# BRCA1, Breast cancer type 1 susceptibility protein in Homo sapiens (entries 1 to 150 of 301)

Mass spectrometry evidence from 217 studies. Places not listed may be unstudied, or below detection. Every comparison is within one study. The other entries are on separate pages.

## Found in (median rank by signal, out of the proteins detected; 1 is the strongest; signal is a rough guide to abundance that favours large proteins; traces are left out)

  NALM-6 cells	no. 1300 of 8100 (1 study)
  D283 Med cells	no. 1800 of 9600 (1 study)
  JJN-3 cells	no. 1800 of 8400 (1 study)
  OCI-Ly1 cells	no. 1800 of 7900 (1 study)
  SEM cells	no. 2000 of 8100 (1 study)
  RC-K8 cells	no. 2100 of 7800 (1 study)
  KBM-7 cells	no. 2100 of 7500 (1 study)
  T-ALL cells	no. 2200 of 7500 (1 study)
  iPSC-derived midbrain progenitor cells	no. 2000 of 6700 (1 study)
  1321N1 cells	no. 2800 of 11000 (1 study)
  NCI-H929 cells	no. 2500 of 8500 (1 study)
  HLE-B3 cells	no. 2300 of 4600 (1 study)
  K029A cells	no. 2800 of 6600 (1 study)
  embryoid bodies	no. 3000 of 7200 (1 study)
  Jurkat cells	no. 3200 of 7600 (4 studies, 1400 to 5600)
  HaCaT cells (Homo sapiens with Human alphaherpesvirus 1)	no. 2900 of 5800 (1 study)
  LS1034 cells	no. 3500 of 7900 (1 study)
  U937 cells	no. 3300 of 6800 (2 studies, 2700 to 4000)
  HT-29 cells	no. 3400 of 7100 (2 studies, 3300 to 3500)
  hCMEC/D3 cells	no. 3000 of 5500 (2 studies, 1300 to 4800)
  HaCaT cells	no. 3800 of 8400 (3 studies, 2600 to 6600)
  KM12 cells	no. 3400 of 6700 (1 study)
  BT-20 cells	no. 3800 of 8100 (1 study)
  Huh7 cells	no. 4400 of 11000 (1 study)
  HEK293T cells	no. 3600 of 7300 (13 studies, middle half 2800 to 4800)
  HMC3 cells	no. 3900 of 8100 (2 studies, 3300 to 4500)
  RKO cells	no. 3600 of 7000 (1 study)
  mesenchymal stem cells	no. 3400 of 6300 (1 study)
  A375 cells	no. 3800 of 7600 (2 studies, 2900 to 4700)
  HEK293 cells	no. 3900 of 7900 (14 studies, middle half 3700 to 4700)
  MM.1S cells	no. 3900 of 7600 (2 studies, 3400 to 4300)
  MAST109 cells	no. 4200 of 8700 (1 study)
  K562 cells	no. 4000 of 7900 (6 studies, 780 to 4800)
  COR-L24 cells	no. 4200 of 8500 (1 study)
  SU.86.86 cells	no. 4100 of 7900 (1 study)
  KYSE-270 cells	no. 4200 of 8300 (1 study)
  SK-MEL-28 cells	no. 4800 of 11000 (1 study)
  THP-1 cells	no. 3700 of 6100 (7 studies, 1400 to 4100)
  MDA-MB-468 cells	no. 4900 of 11000 (1 study)
  LS180 cells	no. 4900 of 11000 (1 study)
  Merkel cell carcinoma xenograft tumor (Homo sapiens with Mus musculus)	no. 4900 of 11000 (1 study)
  U1 cells (Homo sapiens with Human immunodeficiency virus 1)	no. 3800 of 6400 (1 study)
  SH-SY5Y cells	no. 4600 of 9400 (3 studies, 4100 to 5900)
  Mast97 cells	no. 4500 of 8700 (1 study)
  luminal progenitor cells	no. 3700 of 5800 (1 study)
  fibroblasts	no. 4300 of 7600 (1 study)
  A431 cells	no. 4400 of 8000 (2 studies, 4100 to 4600)
  22Rv1 cells	no. 3900 of 6100 (2 studies, 3300 to 4400)
  CD4+ T cells	no. 4300 of 7700 (1 study)
  HFFF-TERT fibroblasts	no. 3700 of 5700 (1 study)
  HT-1080 cells	no. 4700 of 8900 (1 study)
  U2OS cells	no. 4300 of 7500 (6 studies, 2300 to 6600)
  iPSC-derived cardiomyocytes	no. 5300 of 11000 (1 study)
  cultured breast cell line	no. 4200 of 6900 (1 study)
  LNCaP cells	no. 4700 of 8800 (1 study)
  SUM159PT cells	no. 4200 of 6800 (2 studies, 3900 to 4500)
  MDA-MB-231 cells	no. 4400 of 7700 (5 studies, 3100 to 6200)
  HCCLM3 cells	no. 3900 of 5800 (1 study)
  lymphoma cell lines	no. 4900 of 9100 (1 study)
  induced pluripotent stem cells	no. 4500 of 7900 (6 studies, 3600 to 6000)
  A549-ACE2 cells	no. 4100 of 6300 (1 study)
  SK-N-BE(2) cells (Homo sapiens with Human alphaherpesvirus 3)	no. 3800 of 5600 (1 study)
  SK-N-BE(2) cells	no. 3900 of 5600 (1 study)
  A549 cells (Homo sapiens with Simian adenovirus Y25 with Severe acute respiratory syndrome coronavirus 2)	no. 4200 of 6400 (1 study)
  LX-2 cells	no. 4500 of 7300 (2 studies, 3900 to 5100)
  SW480 cells	no. 4600 of 7700 (4 studies, 3800 to 5800)
  NCI-H2030 cells	no. 4700 of 7900 (1 study)
  DLD-1 cells	no. 5000 of 8900 (3 studies, 1800 to 6100)
  HCT116 cells	no. 4700 of 8100 (6 studies, 3500 to 5300)
  foreskin fibroblasts	no. 4500 of 7200 (1 study)
  LPS141 cells	no. 4800 of 8200 (1 study)
  LNCaP AI cells	no. 4400 of 6700 (1 study)
  BE(2)-C cells	no. 4600 of 7400 (1 study)
  A549 cells	no. 4800 of 8000 (5 studies, 3000 to 6400)
  cultured cancer cells	no. 4900 of 8300 (1 study)
  BLM cells	no. 4800 of 7700 (1 study)
  MIA PaCa-2 cells	no. 4800 of 7800 (2 studies, 3700 to 5900)
  LM2 cells	no. 4600 of 7100 (1 study)
  SK-MEL-2 cells	no. 4900 of 8000 (1 study)
  OECM-1 cells	no. 4500 of 6700 (1 study)
  MCF7 cells	no. 4500 of 6600 (3 studies, 720 to 5100)
  NCI-H660 cells	no. 5400 of 9500 (1 study)
  colorectal cancer organoids	no. 4400 of 6400 (1 study)
  Ramos cells	no. 4500 of 6600 (1 study)
  embryonic stem cells	no. 5000 of 8000 (2 studies, 4400 to 5600)
  KCNR cells	no. 5200 of 8700 (1 study)
  Flp-In T-REx 293 cells	no. 5100 of 8300 (1 study)
  HFFF-TERT fibroblasts (Homo sapiens with Vaccinia virus)	no. 4700 of 6900 (2 studies, 3900 to 5500)
  Flp-In 293 cells	no. 4900 of 7700 (1 study)
  hTERT RPE-1 cells	no. 4800 of 7100 (1 study)
  AsPC-1 cells	no. 4600 of 6700 (1 study)
  LP-1 cells	no. 5100 of 8100 (1 study)
  HAP1 cells	no. 5100 of 7600 (5 studies, 3900 to 5800)
  A2780 cells	no. 5000 of 7300 (1 study)
  NCI-H1975 cells	no. 5200 of 7900 (1 study)
  cancer cell lines	no. 5000 of 7300 (1 study)
  T-REx-293 cells	no. 5600 of 8900 (1 study)
  HMy2.C1R cells	no. 5300 of 7700 (1 study)
  MEL202 R625G-DEG cells	no. 5500 of 7900 (1 study)
  trophectoderm-like cells	no. 5800 of 8600 (1 study)
  prostate cancer cells	no. 6300 of 9600 (1 study)
  iPSC-derived macrophages	no. 6100 of 9100 (1 study)

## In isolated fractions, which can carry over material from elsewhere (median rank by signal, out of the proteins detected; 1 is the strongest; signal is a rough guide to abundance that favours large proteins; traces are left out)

  MCF-12F cells, mitochondria	no. 170 of 2100 (1 study)
  Huh7 cells, nucleus	no. 730 of 4200 (1 study)
  HEK293 cells, chromatin	no. 1200 of 4500 (1 study)
  fibroblasts, nucleus (Homo sapiens with Murine respirovirus)	no. 1700 of 6600 (1 study)
  fibroblasts, nucleus	no. 1700 of 6600 (1 study)

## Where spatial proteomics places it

  nucleus	NCI-H1975 cells, Flp-In 293 cells, HEK293 cells
  high-density nucleosol, including ribosome	MCF7 cells, NCI-H322 cells

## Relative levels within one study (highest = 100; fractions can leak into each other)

  CAL-51 cells 100, T47D cells 87, MCF7 cells 76, HCC1143 cells 72, down to HCC1419 cells 39
  HCC1599 cells 100, MDA-MB-231 cells 71, MDA-MB-468 cells 66, BT-549 cells 64, down to SUM185PE cells 41
  embryoid bodies 100, induced pluripotent stem cells 71, foreskin fibroblasts 47
  fractions of neural stem cells: nucleus 100, whole 32, cytosol 28

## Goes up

  gemcitabine (20 nM, 24 h) vs untreated, in human A375 melanoma cells: 1.6-fold (n=3)
  EBV infection (2 days) vs uninfected, in primary B cells isolated from human peripheral blood and cultured: 1.8-fold (n=3)
  EBV infection (4 days) vs uninfected, in primary B cells isolated from human peripheral blood and cultured: 6.9-fold (n=3)
  EBV infection (7 days) vs uninfected, in primary B cells isolated from human peripheral blood and cultured: 6.2-fold (n=3)
  EBV infection (14 days) vs uninfected, in primary B cells isolated from human peripheral blood and cultured: 5.6-fold (n=3)
  EBV infection (28 days) vs uninfected, in primary B cells isolated from human peripheral blood and cultured: 4.5-fold (n=3)
  embryoid bodies vs iPSCs, in embryoid bodies differentiated from human hi12 iPSCs vs human hi12 induced pluripotent stem cells: 1.3-fold (n=3)
  cPDS vs untreated, in human HEK293T cells: 2-fold (n=5)
  NCGC-6782 (1 µM, 24 h) vs DMSO, in human HT-1080 cells: 2.1-fold (n=4)
  6 h (S phase) vs 0 h after release from palbociclib arrest, in human hTERT-RPE-1 cells synchronised with palbociclib: 1.5-fold (n=2)
  10 h (G2) vs 0 h after release from palbociclib arrest, in human hTERT-RPE-1 cells synchronised with palbociclib: 2-fold (n=2)
  15 h (M/early G1) vs 0 h after release from palbociclib arrest, in human hTERT-RPE-1 cells synchronised with palbociclib: 2-fold (n=2)
  8 uM Bortezomib (4 h) vs untreated, senescent cells, in human IMR90 lung fibroblasts: 1.5-fold (n=4)
  iPSC 201B7 vs parental dermal fibroblasts, in human induced pluripotent stem cells 201B7 vs human dermal fibroblasts HDF1388 in culture: quantified only in iPSC (n=3)
  pitavastatin plus GGPP vs pitavastatin alone, in BRAF-inhibitor resistant cells, in human K029A melanoma cells: 1.6-fold (n=3)
  large cell carcinoma vs adenocarcinoma, in early-stage non-small cell lung cancer tumours: 1.5-fold (n=22)
  large cell neuroendocrine carcinoma vs adenocarcinoma, in early-stage non-small cell lung cancer tumours: 2.2-fold (n=10)
  doxycycline-induced EWSR1-FLI1 knockdown vs untreated, in human MHH-ES-1 Ewing sarcoma cells with doxycycline-inducible EWSR1-FLI1 shRNA: 2-fold (n=3)
  5 uM brequinar (24 h) vs DMSO, in human PaTu-8902 pancreatic cancer cells: 1.4-fold (n=3)
  doxycycline-induced EWSR1-FLI1 knockdown vs untreated, in human RD-ES Ewing sarcoma cells with doxycycline-inducible EWSR1-FLI1 shRNA: 1.6-fold (n=3)
  temozolomide for 3 days vs untreated, in human U251 glioblastoma cells under continuous temozolomide treatment: 1.7-fold (n=5)
  temozolomide for 6 days vs untreated, in human U251 glioblastoma cells under continuous temozolomide treatment: 1.6-fold (n=5)
  H2O2 (5 min) vs untreated, in chromatin fraction of human U2OS cells: 1.8-fold (n=4)

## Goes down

  6 Gy irradiation (48 h) vs untreated, in PBRM1 knockout cells, in human 1BR3-hTERT immortalized fibroblasts: 3.8-fold (n=2)
  gemcitabine plus JNK-IN-8 vs gemcitabine alone, in human A375 melanoma cells: 1.8-fold (n=3)
  gefitinib (48 h) vs untreated, both with control siRNA, in human A431 epidermoid carcinoma cells: 1.5-fold (n=3)
  SARS-CoV-2 infection (24 h) vs uninfected, in human A549-ACE2 cells: 1.3-fold (n=2)
  cortical organoids (IDMA medium) vs undifferentiated iPSCs, in 10-week cortical organoids differentiated from human induced pluripotent stem cells vs human induced pluripotent stem cells (UCLiOO017-A-1 line): quantified only in iPSC (n=3)
  Torin plus ATR inhibitor vs Torin alone, in cultured human cells (FamB set): 1.3-fold (n=4)
  menadione vs untreated, in human DU145 prostate cancer cells: 1.9-fold (n=4)
  embryoid body differentiation vs undifferentiated stem cells, in embryoid bodies differentiated from human HS980 embryonic stem cells vs human HS980 embryonic stem cells: 1.4-fold (n=3)
  5 µM FRB44 vs untreated, in patient-derived GNS166 glioma stem cells cultured as adherent neural stem cell cultures: 3.1-fold (n=4)
  5 µM FRB56 vs untreated, in patient-derived GNS166 glioma stem cells cultured as adherent neural stem cell cultures: 2.6-fold (n=4)
  gefitinib-resistant HCC827/GR vs parental HCC827, in human HCC827 lung adenocarcinoma cells: quantified only in HCC827 parental (n=3)
  BI03058451 (1 µM, 24 h) vs DMSO, in human HEK293 cells: 1.4-fold (n=3)
  cycloheximide (100 µg/ml, 24 h) vs DMSO, in human HEK293 cells: 1.5-fold (n=3)
  CC-885 (1 µM, 24 h) vs DMSO, in human HEK293 cells: 1.4-fold (n=3)